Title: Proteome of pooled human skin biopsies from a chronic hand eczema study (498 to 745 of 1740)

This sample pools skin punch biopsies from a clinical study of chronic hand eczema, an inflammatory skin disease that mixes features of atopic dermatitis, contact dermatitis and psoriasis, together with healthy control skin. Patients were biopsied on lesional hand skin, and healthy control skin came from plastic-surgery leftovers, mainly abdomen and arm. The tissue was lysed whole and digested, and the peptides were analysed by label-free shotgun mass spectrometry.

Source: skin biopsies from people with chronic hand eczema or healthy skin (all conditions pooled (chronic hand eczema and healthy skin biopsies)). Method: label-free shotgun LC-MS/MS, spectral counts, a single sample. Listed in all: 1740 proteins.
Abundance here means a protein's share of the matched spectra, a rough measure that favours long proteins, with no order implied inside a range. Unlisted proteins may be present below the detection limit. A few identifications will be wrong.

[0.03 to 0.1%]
symbol	name
A1BG	Alpha-1B-glycoprotein
ABCE1	ATP-binding cassette sub-family E member 1
ACAT2	Acetyl-CoA acetyltransferase, cytosolic
ACTR1A	Alpha-centractin
ADH5	Alcohol dehydrogenase class-3
ADK	Adenosine kinase
AHSG	Alpha-2-HS-glycoprotein
AIMP1	Aminoacyl tRNA synthase complex-interacting multifunctional protein 1
AK1	Adenylate kinase isoenzyme 1
AKR1C2	Aldo-keto reductase family 1 member C2
ALDH1A1	Aldehyde dehydrogenase 1A1
ALDH3A2	Aldehyde dehydrogenase family 3 member A2
ALDH4A1	Delta-1-pyrroline-5-carboxylate dehydrogenase, mitochondrial
AP1G1	AP-1 complex subunit gamma-1
APEX1	DNA repair nuclease/redox regulator APEX1
APRT	Adenine phosphoribosyltransferase
ARCN1	Coatomer subunit delta
ARHGDIB	Rho GDP-dissociation inhibitor 2
ASPN	Asporin
ATP5PB	ATP synthase peripheral stalk subunit b, mitochondrial
BPGM	Bisphosphoglycerate mutase
C4BPA	C4b-binding protein alpha chain
CAD	Multifunctional protein CAD
CAPN2	Calpain-2 catalytic subunit
CAPNS2	Calpain small subunit 2
CAST	Calpastatin
CAVIN1	Caveolae-associated protein 1
CBR3	Carbonyl reductase [NADPH] 3
CD109	CD109 antigen
CD36	Platelet glycoprotein 4
CD44	CD44 antigen
CDC42	Cell division control protein 42 homolog
CDH1	Cadherin-1
CKAP5	Cytoskeleton-associated protein 5
CLIC3	Chloride intracellular channel protein 3
CLU	Clusterin
CLUH	Clustered mitochondria protein homolog
CNP	2',3'-cyclic-nucleotide 3'-phosphodiesterase
COMT	Catechol O-methyltransferase
CORO1A	Coronin-1A
CORO1C	Coronin-1C
COX4I1	Cytochrome c oxidase subunit 4 isoform 1, mitochondrial
CPPED1	Serine/threonine-protein phosphatase CPPED1
CS	Citrate synthase, mitochondrial
CTSB	Cathepsin B
CUL3	Cullin-3
CYB5R1	NADH-cytochrome b5 reductase 1
DBNL	Drebrin-like protein
DCTN2	Dynactin subunit 2
DDX17	Probable ATP-dependent RNA helicase DDX17
DDX21	Nucleolar RNA helicase 2
DDX6	Probable ATP-dependent RNA helicase DDX6
DHRS1	Dehydrogenase/reductase SDR family member 1
DIAPH1	Protein diaphanous homolog 1
DLD	Dihydrolipoyl dehydrogenase, mitochondrial
DLST	Dihydrolipoyllysine-residue succinyltransferase component of 2-oxoglutarate dehydrogenase complex, mitochondrial
DNM1L	Dynamin-1-like protein
DPP3	Dipeptidyl peptidase 3
DYNLL1	Dynein light chain 1, cytoplasmic
ECM1	Extracellular matrix protein 1
EFTUD2	116 kDa U5 small nuclear ribonucleoprotein component
EIF2A	Eukaryotic translation initiation factor 2A
EIF3H	Eukaryotic translation initiation factor 3 subunit H
EIF3M	Eukaryotic translation initiation factor 3 subunit M
EIF4G2	Eukaryotic translation initiation factor 4 gamma 2
EIF6	Eukaryotic translation initiation factor 6
EML2	Echinoderm microtubule-associated protein-like 2
EPHX1	Epoxide hydrolase 1
ERP44	Endoplasmic reticulum resident protein 44
ETFA	Electron transfer flavoprotein subunit alpha, mitochondrial
F2	Prothrombin
FARSA	Phenylalanine--tRNA ligase alpha subunit
FKBP4	Peptidyl-prolyl cis-trans isomerase FKBP4
FUBP1	Far upstream element-binding protein 1
G3BP1	Ras GTPase-activating protein-binding protein 1
GBP1	Guanylate-binding protein 1
GFUS	GDP-L-fucose synthase
GGCT	Gamma-glutamylcyclotransferase
GLO1	Lactoylglutathione lyase
GLRX3	Glutaredoxin-3
GOT2	Aspartate aminotransferase, mitochondrial
GPD2	Glycerol-3-phosphate dehydrogenase, mitochondrial
GSPT1	Eukaryotic peptide chain release factor GTP-binding subunit ERF3A
GSTK1	Glutathione S-transferase kappa 1
GTF2I	General transcription factor II-I
H2AC4	Histone H2A type 1-B/E
HBD	Hemoglobin subunit delta
HDGF	Hepatoma-derived growth factor
HECTD1	E3 ubiquitin-protein ligase HECTD1
HIP1R	Huntingtin-interacting protein 1-related protein
HNRNPA3	Heterogeneous nuclear ribonucleoprotein A3
HNRNPD	Heterogeneous nuclear ribonucleoprotein D0
HNRNPH2	Heterogeneous nuclear ribonucleoprotein H2
HNRNPR	Heterogeneous nuclear ribonucleoprotein R
HNRNPUL1	Heterogeneous nuclear ribonucleoprotein U-like protein 1
HP1BP3	Heterochromatin protein 1-binding protein 3
HPRT1	Hypoxanthine-guanine phosphoribosyltransferase
HSPH1	Heat shock protein 105 kDa
IGHM	Immunoglobulin heavy constant mu
IMPDH2	Inosine-5'-monophosphate dehydrogenase 2
IPO5	Importin-5
IPO7	Importin-7
ITGB1	Integrin beta-1
ITIH4	Inter-alpha-trypsin inhibitor heavy chain H4
KHSRP	Far upstream element-binding protein 2
KLK7	Kallikrein-7
KNG1	Kininogen-1
KPNA6	Importin subunit alpha-7
KPRP	Keratinocyte proline-rich protein
KRT3	Keratin, type II cytoskeletal 3
KRT6C	Keratin, type II cytoskeletal 6C
KRT7	Keratin, type II cytoskeletal 7
LAD1	Ladinin-1
LANCL1	Glutathione S-transferase LANCL1
LGALS1	Galectin-1
LGALS3	Galectin-3
LMNB2	Lamin-B2
MAP4	Microtubule-associated protein 4
MAPK1	Mitogen-activated protein kinase 1
MAPRE1	Microtubule-associated protein RP/EB family member 1
MARS1	Methionine--tRNA ligase, cytoplasmic
MAT2A	S-adenosylmethionine synthase isoform type-2
ME1	NADP-dependent malic enzyme
MYO18A	Unconventional myosin-XVIIIa
MYO1B	Unconventional myosin-Ib
MYO1E	Unconventional myosin-Ie
NACA	Nascent polypeptide-associated complex subunit alpha
NAGK	N-acetyl-D-glucosamine kinase
NAMPT	Nicotinamide phosphoribosyltransferase
NAPRT	Nicotinate phosphoribosyltransferase
NCCRP1	F-box only protein 50
NDRG1	Protein NDRG1
NDUFS1	NADH-ubiquinone oxidoreductase 75 kDa subunit, mitochondrial
NRDC	Nardilysin
NSF	Vesicle-fusing ATPase
NT5C3A	Cytosolic 5'-nucleotidase 3A
OGN	Mimecan
OLA1	Obg-like ATPase 1
OTUB1	Ubiquitin thioesterase OTUB1
OXCT1	Succinyl-CoA:3-ketoacid coenzyme A transferase 1, mitochondrial
OXSR1	Serine/threonine-protein kinase OSR1
P0DOX8	Immunoglobulin lambda-1 light chain
PCK2	Phosphoenolpyruvate carboxykinase [GTP], mitochondrial
PCNA	Proliferating cell nuclear antigen
PDCD4	Programmed cell death protein 4
PEBP1	Phosphatidylethanolamine-binding protein 1
PFKFB2	6-phosphofructo-2-kinase/fructose-2,6-bisphosphatase 2
PHB1	Prohibitin 1
PITHD1	PITH domain-containing protein 1
PMVK	Phosphomevalonate kinase
PPIB	Peptidyl-prolyl cis-trans isomerase B
PPP2CB	Serine/threonine-protein phosphatase 2A catalytic subunit beta isoform
PRKAR2A	cAMP-dependent protein kinase type II-alpha regulatory subunit
PRMT1	Protein arginine N-methyltransferase 1
PRPF19	Pre-mRNA-processing factor 19
PRPS2	Ribose-phosphate pyrophosphokinase 2
PSAP	Prosaposin
PSMA1	Proteasome subunit alpha type-1
PSMA2	Proteasome subunit alpha type-2
PSMA4	Proteasome subunit alpha type-4
PSMA5	Proteasome subunit alpha type-5
PSMA7	Proteasome subunit alpha type-7
PSMB1	Proteasome subunit beta type-1
PSMB2	Proteasome subunit beta type-2
PSMB4	Proteasome subunit beta type-4
PSMD14	26S proteasome non-ATPase regulatory subunit 14
PSMD5	26S proteasome non-ATPase regulatory subunit 5
PSMD7	26S proteasome non-ATPase regulatory subunit 7
PSMD8	26S proteasome non-ATPase regulatory subunit 8
PSME2	Proteasome activator complex subunit 2
QSOX1	Sulfhydryl oxidase 1
RAB14	Ras-related protein Rab-14
RAB1A	Ras-related protein Rab-1A
RAB2A	Ras-related protein Rab-2A
RAB5C	Ras-related protein Rab-5C
RAN	GTP-binding nuclear protein Ran
RAP1B	Ras-related protein Rap-1b
RBMX	RNA-binding motif protein, X chromosome
RDH12	Retinol dehydrogenase 12
RNASE7	Ribonuclease 7
RPA1	Replication protein A 70 kDa DNA-binding subunit
RPL10	Large ribosomal subunit protein uL16
RPL12	Large ribosomal subunit protein uL11
RPL13	Large ribosomal subunit protein eL13
RPL13A	Large ribosomal subunit protein uL13
RPL18A	Large ribosomal subunit protein eL20
RPL23	Large ribosomal subunit protein uL14
RPL9	Large ribosomal subunit protein uL6
RPS10	Small ribosomal subunit protein eS10
RPS12	Small ribosomal subunit protein eS12
RPS15	Small ribosomal subunit protein uS19
RPS15A	Small ribosomal subunit protein uS8
RPS16	Small ribosomal subunit protein uS9
RPS18	Small ribosomal subunit protein uS13
RPS6	Small ribosomal subunit protein eS6
RPS6KA1	Ribosomal protein S6 kinase alpha-1
RPS8	Small ribosomal subunit protein eS8
RPS9	Small ribosomal subunit protein uS4
RPSA	Small ribosomal subunit protein uS2
RRBP1	Ribosome-binding protein 1
RTN4	Reticulon-4
RTRAF	RNA transcription, translation and transport factor protein
RUVBL1	RuvB-like 1
S100A11	Protein S100-A11
S100A14	Protein S100-A14
SCEL	Sciellin
SDR9C7	Short-chain dehydrogenase/reductase family 9C member 7
SEC23B	Protein transport protein Sec23B
SEC31A	Protein transport protein Sec31A
SEPTIN2	Septin-2
SEPTIN7	Septin-7
SERPINA3	Alpha-1-antichymotrypsin
SERPINB2	Plasminogen activator inhibitor 2
SERPINB6	Serpin B6
SERPINB8	Serpin B8
SERPING1	Plasma protease C1 inhibitor
SERPINH1	Serpin H1
SF3A1	Splicing factor 3A subunit 1
SFPQ	Splicing factor, proline- and glutamine-rich
SHMT2	Serine hydroxymethyltransferase, mitochondrial
SLC25A13	Electrogenic aspartate/glutamate antiporter SLC25A13, mitochondrial
SLC25A3	Solute carrier family 25 member 3
SPRR1B	Cornifin-B
STAT1	Signal transducer and activator of transcription 1-alpha/beta
STK24	Serine/threonine-protein kinase 24
STOM	Stomatin
STRAP	Serine-threonine kinase receptor-associated protein
TAGLN	Transgelin
TGM5	Protein-glutamine gamma-glutamyltransferase 5
TMED10	Transmembrane emp24 domain-containing protein 10
TMEM43	Transmembrane protein 43
TPPP3	Tubulin polymerization-promoting protein family member 3
TRIM25	E3 ubiquitin/ISG15 ligase TRIM25
TRIM28	Transcription intermediary factor 1-beta
TTR	Transthyretin
TXNDC5	Thioredoxin domain-containing protein 5
TXNL1	Thioredoxin-like protein 1
UFL1	E3 UFM1-protein ligase 1
UGGT1	UDP-glucose:glycoprotein glucosyltransferase 1
UPF1	Regulator of nonsense transcripts 1
USP14	Ubiquitin carboxyl-terminal hydrolase 14
USP7	Ubiquitin carboxyl-terminal hydrolase 7
VAT1	Synaptic vesicle membrane protein VAT-1 homolog
VDAC2	Non-selective voltage-gated ion channel VDAC2
VPS26A	Vacuolar protein sorting-associated protein 26A
VSNL1	Visinin-like protein 1
YWHAG	14-3-3 protein gamma
YWHAQ	14-3-3 protein theta